## PF3D7_0201500 (Exported protein (Hyp9)), Plasmodium falciparum [O96120]

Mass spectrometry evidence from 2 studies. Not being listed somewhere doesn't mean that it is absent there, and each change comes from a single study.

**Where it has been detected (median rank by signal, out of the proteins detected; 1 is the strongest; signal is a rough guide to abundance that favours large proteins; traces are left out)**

asexual blood stage (Plasmodium falciparum with Homo sapiens): #1900 of 5900 (1 study)
gametocytes: #1800 of 4700 (1 study)
cultured cells: #2400 of 4100 (1 study)